# Mitochondrial-processing peptidase subunit beta (mppb-1) in Caenorhabditis elegans

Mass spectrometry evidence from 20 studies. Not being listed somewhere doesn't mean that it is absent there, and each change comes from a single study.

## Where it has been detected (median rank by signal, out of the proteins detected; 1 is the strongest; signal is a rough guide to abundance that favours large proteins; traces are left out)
* L4 larva: no. 1500 of 6000 (1 study)
* whole animal: no. 1600 of 5000 (3 studies, 1500 to 2200)
* whole organism: no. 1600 of 4500 (5 studies, 1200 to 2300)
* larva: no. 1400 of 3300 (1 study)
* whole body: no. 2000 of 5200 (6 studies, 1200 to 3000)
* young adult: no. 2200 of 5200 (2 studies, 1300 to 3000)
* dauer larva: no. 1700 of 3100 (1 study)
* gonad: no. 1500 of 2500 (1 study)

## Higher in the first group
* added Sip1 vs no added chaperone [insoluble fraction of lysate from non-synchronized hsp-17 deletion Caenorhabditis elegans heated at 37 °C]: 1.9× (n=4)
* cisplatin (300 ug/ml, 6 h) vs untreated [1-day-old adult Caenorhabditis elegans wild-type worms]: 1.6× (n=4)

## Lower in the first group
* day 6 vs day 0, wild type [insoluble protein aggregates from Caenorhabditis elegans]: 2.7× (n=3)
* added Sip1 vs no added chaperone [soluble fraction of lysate from non-synchronized hsp-17 deletion Caenorhabditis elegans heated at 37 °C]: 2.5× (n=4)
* day 5 vs day 1 of adulthood, wild type [whole adult C. elegans worms]: 2.2× (n=4)
* daf-2(e1370) vs wild type, both at day 15 of adulthood [whole adult C. elegans worms]: 2.4× (n=4)

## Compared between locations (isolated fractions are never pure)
* gonad vs intestine, single-worm tissue [Caenorhabditis elegans]: 3.1× higher (n=6)